**Molybdenum cofactor biosynthesis protein 1 (Mocs1), Mus musculus [Q5RKZ7]**

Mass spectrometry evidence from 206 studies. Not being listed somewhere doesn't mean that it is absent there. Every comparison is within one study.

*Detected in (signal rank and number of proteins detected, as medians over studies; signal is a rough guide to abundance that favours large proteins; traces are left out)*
- intestinal epithelial cells [rank 1400 of 7300 (1 study)]
- C2C12 cells [rank 1400 of 7200 (1 study)]
- hepatocytes [rank 1000 of 3900 (5 studies, 880 to 2600)]
- gastric epithelial cells [rank 1400 of 4400 (1 study)]
- liver [rank 1400 of 4800 (90 studies, middle half 1200 to 1900)]
- type II pneumocytes [rank 960 of 1600 (1 study)]
- EpH4 cells [rank 1000 of 1800 (1 study)]
- pancreas [rank 2200 of 7400 (2 studies, 900 to 3400)]
- peritoneal macrophages [rank 2100 of 6800 (1 study)]
- intestine [rank 1800 of 4500 (3 studies, 1700 to 4800)]
- pluripotent stem cells [rank 2400 of 7000 (1 study)]
- cardiomyocytes [rank 2200 of 5800 (2 studies, 1700 to 2800)]
- small intestine [rank 2300 of 6000 (2 studies, 1800 to 2700)]
- gonadal adipose tissue [rank 2400 of 6400 (1 study)]
- primary hepatocytes [rank 2100 of 4900 (2 studies, 1600 to 2700)]
- kidney tubules [rank 2400 of 6100 (2 studies, 2000 to 2800)]
- colon epithelial cells [rank 2600 of 6800 (3 studies, 2400 to 3200)]
- 3T3-L1 adipocytes [rank 1700 of 3000 (1 study)]
- jejunum [rank 2900 of 7600 (2 studies, 2300 to 3400)]
- adipose tissue [rank 2700 of 6500 (1 study)]
- podocytes [rank 2000 of 3500 (1 study)]
- saliva [rank 1800 of 2700 (1 study)]
- lung neutrophils [rank 2200 of 3800 (1 study)]
- lung fibroblasts [rank 2900 of 7100 (1 study)]
- fetal liver HSPCs [rank 2200 of 3800 (1 study)]
- intestinal organoids [rank 2600 of 5300 (2 studies, 2500 to 2600)]
- blood basophils [rank 2200 of 3700 (1 study)]
- mesangial cells [rank 2100 of 3500 (1 study)]
- macrophages [rank 2700 of 5500 (2 studies, 1600 to 3800)]
- B16-F10 cells [rank 3200 of 7400 (1 study)]
- bone marrow neutrophils [rank 2200 of 3400 (1 study)]
- subcutaneous adipose tissue [rank 3500 of 8700 (1 study)]
- ileum [rank 2900 of 6100 (1 study)]
- bone marrow-derived macrophages [rank 3300 of 7000 (2 studies, 3100 to 3500)]
- subcutaneous white adipose tissue [rank 3300 of 7100 (2 studies, 2400 to 4200)]
- kidney [rank 3000 of 5800 (12 studies, middle half 2800 to 3400)]
- NSC-34 cells [rank 3200 of 6300 (1 study)]
- heart left ventricle [rank 2700 of 4600 (2 studies, 2600 to 2800)]
- visceral adipose tissue [rank 3200 of 6400 (2 studies, 2600 to 3800)]
- N9 microglia [rank 3200 of 6300 (1 study)]
- colon epithelium (Mus musculus with Citrobacter rodentium) [rank 3200 of 6300 (1 study)]
- small intestine epithelium [rank 2900 of 4900 (1 study)]
- kidney glomerulus [rank 3900 of 8800 (1 study)]
- lung [rank 3300 of 6300 (11 studies, middle half 2800 to 4400)]
- brown adipose tissue [rank 3100 of 5400 (4 studies, 2100 to 3500)]
- stomach [rank 3700 of 7400 (2 studies, 3000 to 4300)]
- glomeruli [rank 4200 of 9700 (1 study)]
- brain [rank 3800 of 7600 (5 studies, 3700 to 5500)]
- alveolar macrophages [rank 2800 of 4000 (1 study)]
- peritoneal exudate cells [rank 3000 of 4700 (1 study)]
- cortical astrocytes [rank 3600 of 6500 (1 study)]
- bone marrow [rank 3900 of 7600 (2 studies, 3400 to 4300)]
- heart [rank 3200 of 4900 (7 studies, 2300 to 3400)]
- activated B cells [rank 4000 of 7800 (2 studies, 2400 to 5500)]
- proximal colon [rank 3500 of 5900 (1 study)]
- distal colon [rank 3500 of 6000 (1 study)]
- fibroblasts [rank 4100 of 7900 (1 study)]
- right ventricle [rank 3400 of 5100 (1 study)]
- bone marrow inflammatory monocytes [rank 3900 of 6700 (1 study)]
- ovary [rank 4000 of 6900 (2 studies, 3300 to 4600)]
- liver sinusoidal endothelial cells [rank 3900 of 6500 (1 study)]
- blood progenitor cells [rank 4400 of 8300 (1 study)]
- epididymal white adipose tissue [rank 3800 of 6200 (3 studies, 3000 to 3800)]
- brain endothelial cells [rank 4100 of 7200 (1 study)]
- large intestine [rank 4200 of 7300 (1 study)]
- glomerulus [rank 3900 of 6300 (3 studies, 1900 to 4200)]
- left ventricle [rank 3500 of 5200 (2 studies, 3400 to 3700)]
- spleen [rank 4300 of 7500 (5 studies, 3200 to 4800)]
- embryonic fibroblasts [rank 4400 of 7700 (5 studies, 2500 to 5500)]
- forebrain [rank 4400 of 7600 (1 study)]
- bEnd.3 cells [rank 3800 of 5600 (1 study)]
- skin fibroblasts [rank 3700 of 5400 (1 study)]
- splenic red pulp macrophages [rank 4100 of 6400 (1 study)]
- MIN6 cells [rank 4800 of 8300 (1 study)]
- striatum [rank 5000 of 8800 (1 study)]
- B cells [rank 4700 of 7500 (1 study)]
- spinal cord macrophages [rank 5000 of 8400 (1 study)]
- posterior presomitic mesoderm [rank 4700 of 7400 (1 study)]
- gonadal white adipocytes [rank 4800 of 7600 (1 study)]
- colon [rank 5100 of 7500 (1 study)]
- retina [rank 5000 of 7300 (1 study)]
- CD8+ T cells [rank 5100 of 7700 (1 study)]
- anterior presomitic mesoderm [rank 5200 of 7500 (1 study)]
- dorsal root ganglion [rank 5900 of 8800 (2 studies, 5000 to 6800)]

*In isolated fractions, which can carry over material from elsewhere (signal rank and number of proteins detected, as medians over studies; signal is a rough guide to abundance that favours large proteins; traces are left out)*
- brown adipose tissue, mitochondria [rank 740 of 4300 (1 study)]
- C2C12 cells, cytoplasm [rank 1300 of 6900 (1 study)]
- liver, cytoplasm [rank 1400 of 6600 (1 study)]
- liver, nuclear extract [rank 1500 of 6500 (1 study)]
- bone marrow, membranes [rank 2000 of 8500 (1 study)]

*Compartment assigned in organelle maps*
- mitochondrion [liver, E14TG2a cells]

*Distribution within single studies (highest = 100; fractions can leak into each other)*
- liver mitochondria 100, kidney mitochondria 27, brown adipose tissue mitochondria 14, heart mitochondria 6
- liver 100, kidney 42, brain 26
- kidney 100, spleen 29, thymus 15
- liver 100, kidney 42, brain 22
- liver 100, subcutaneous white adipose tissue 74, gonadal adipose tissue 70, small intestine 64, down to brain 9

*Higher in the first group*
- LPS (10 ng/ml, 24 h) vs untreated — bone marrow-derived macrophages differentiated in vitro with M-CSF from C57BL/6J mice — 1.7-fold (n=4)
- LPS plus dexamethasone vs LPS alone (24 h) — bone marrow-derived macrophages differentiated in vitro with M-CSF from C57BL/6J mice — 2.3-fold (n=4)
- CYLD-deficient vs wild-type, day 4 of reprogramming — mouse embryonic fibroblasts and early iPSC colonies during reprogramming with Yamanaka factors — 1.6-fold (n=3)
- Lonp1 siRNA knockdown (48 h) vs non-targeting siRNA — immortalized mouse embryonic fibroblasts — quantified only in LONP1 KD (n=3)
- Clpp knockout plus Lonp1 knockdown vs control — immortalized mouse embryonic fibroblasts — quantified only in CLPP KO + LONP1 KD (n=3)
- Lonp1 siRNA knockdown vs non-targeting siRNA, both in Clpp knockout cells — immortalized mouse embryonic fibroblasts — quantified only in CLPP KO + LONP1 KD (n=3)
- differentiated enterocyte-like state (Wnt inhibition with IWP-2) vs crypt-like state (Wnt stimulation with CHIR99021) — mini-gut organoids grown from mouse Lgr5+ intestinal stem cells in Matrigel — 2.5-fold (n=3)
- differentiated (Wnt inhibition, IWP-2) vs crypt-like (Wnt stimulation, CHIR99021) — mini-gut organoids grown in Matrigel from mouse Lgr5+ intestinal stem cells — 2.5-fold (n=3)
- 4 weeks vs 1 week of age — kidney of C57BL/6J mice — 1.6-fold (n=10)
- p62 T352A knock-in vs p62 wild type, both with hepatocyte Atg7 knockout — cytoplasmic fraction of livers from 3-month-old C57BL/6 mice — 1.9-fold
- cold (5 °C) vs thermoneutral (30 °C), 3 weeks — subcutaneous white adipose tissue of male C57BL/6J mice — 1.9-fold (n=5)

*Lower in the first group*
- activated vs naive — primary B cells from mouse lymph nodes — 7.7-fold (n=3)
- LPS and IL-4 (24 h) vs naive — CD19+ B cells sorted from lymph nodes of adult C57BL/6 mice — quantified only in naive (n=3)
- TLR9 ligand added vs none, in Rock1 knockout B cells stimulated with anti-IgM and anti-CD40 — splenic CD23+ B cells from mice, purified and stimulated in vitro — 1.4-fold (n=4)
- anti-CD40 (40 h) vs naive — B cells purified from lymph nodes of adult C57BL/6 mice — quantified only in naive (n=3)
- anti-IgM (40 h) vs naive — B cells purified from lymph nodes of adult C57BL/6 mice — quantified only in naive (n=3)
- anti-IgM + anti-CD40 + IL-4 (40 h) vs naive — B cells purified from lymph nodes of adult C57BL/6 mice — 2-fold (n=3)
- anti-IgM + IL-4 (40 h) vs naive — B cells purified from lymph nodes of adult C57BL/6 mice — 1.8-fold (n=3)
- CD3/CD28 stimulation for 48 h vs not stimulated, Foxk1 knockout — CD8+ T cells from wild-type mice — 2-fold (n=4)
- LPS (24 h) vs untreated — immortalized mouse macrophages (wild type) — 6.3-fold (n=3)
- DEN-induced tumor vs nontumor tissue of DEN-treated mice — mitochondria isolated from liver of adult C3H/HeJ mice — 1.5-fold (n=9)
- Fbxl4 knockout vs wild type — liver of 1-year-old mice — 1.5-fold (n=3)
- advanced NASH (fibrotic) vs normal — liver of mice — 1.7-fold (n=8)
- high-fat diet vs regular chow diet, 6 months — liver of Ldlr-deficient mice — 2.2-fold (n=6)
- hepatocyte-specific Atg7 knockout vs control — cytoplasmic fraction of livers from 3-month-old C57BL/6 mice — 1.9-fold
- 4 weeks vs 1 week of age — spleen of C57BL/6J mice — 1.7-fold (n=10)

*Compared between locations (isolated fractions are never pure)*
- MoVes vs large EVs — extracellular vesicles from mouse 4T1 breast cancer cells — 8.1-fold higher (n=3)
- kidney vs liver — Mus musculus mitochondria — 3.5-fold lower (n=5)
- kidney vs brain — Mus musculus — 1.6-fold higher (n=2)
- kidney vs brain — Mus musculus — 1.9-fold higher (n=2)
- kidney vs liver, ZT4 — Mus musculus nuclear extract — 4.9-fold lower (n=3)
- kidney vs liver, ZT7 — Mus musculus nuclear extract — 3.9-fold lower (n=3)
- kidney vs liver, ZT10 — Mus musculus nuclear extract — 4.4-fold lower (n=3)
- liver vs heart — Mus musculus mitochondria — 15-fold higher (n=5)
- liver vs brain — Mus musculus — 3.8-fold higher (n=2)
- liver vs brain — Mus musculus — 4.6-fold higher (n=2)
- lung vs kidney — Mus musculus — quantified only in kidney (n=3)
- lung vs liver, ZT7 — Mus musculus nuclear extract — 3.9-fold lower (n=3)
- lung vs liver, ZT10 — Mus musculus nuclear extract — 6.8-fold lower (n=3)
- mesangial cells vs endothelial cells — Mus musculus — 1.9-fold higher (n=5)
- podocytes vs endothelial cells — Mus musculus — 2.1-fold higher (n=5)
- exosomes vs parental cell lysate — Mus musculus T-cell blasts — quantified only in CD4 exosomes (n=3)
- TIS vs parental cell lysate — Mus musculus T-cell blasts — quantified only in CD8 TIS (n=3)
- exosomes vs parental cell lysate — Mus musculus T-cell blasts — quantified only in CD8 exosomes (n=3)

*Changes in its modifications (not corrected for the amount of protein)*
- S64 phosphorylation (Q5RKZ7): dexamethasone vs untreated, both insulin-stimulated — mouse 3T3-L1 adipocytes differentiated in culture — 3.8-fold higher (n=4)
- S64 phosphorylation (Q5RKZ7): dexamethasone vs untreated, both unstimulated — mouse 3T3-L1 adipocytes differentiated in culture — 3.7-fold higher (n=4)